**PE O-38:7**

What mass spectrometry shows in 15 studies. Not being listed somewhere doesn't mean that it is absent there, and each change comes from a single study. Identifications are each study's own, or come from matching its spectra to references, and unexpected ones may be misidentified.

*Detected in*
  liver (Mus musculus) — 3 studies
  cerebral cortex (Mus musculus) — 2 studies
  heart (Mus musculus) — 2 studies
  blood plasma (Rattus norvegicus) — 2 studies
  hepatocytes (Homo sapiens) — 1 study
  HCT116 cells (Homo sapiens) — 1 study
  brain organoids (Homo sapiens) — 1 study
  blood serum (Homo sapiens) — 1 study
  epididymal adipose tissue (Mus musculus) — 1 study
  skeletal muscle (Mus musculus) — 1 study
  blood serum (Rattus norvegicus) — 1 study
  gastrocnemius muscle (Rattus norvegicus) — 1 study
  heart (Rattus norvegicus) — 1 study
  kidney (Rattus norvegicus) — 1 study
  lung (Rattus norvegicus) — 1 study
  brown adipose tissue (Rattus norvegicus) — 1 study
  white adipose tissue (Rattus norvegicus) — 1 study

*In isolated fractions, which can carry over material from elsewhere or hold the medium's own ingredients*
  skeletal muscle, mitochondria (Mus musculus) — 1 study

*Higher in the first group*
  outer layer of 3D spheroid vs 2D monolayer, in human HCT 116 colon carcinoma cells: 1.6-fold (n=4)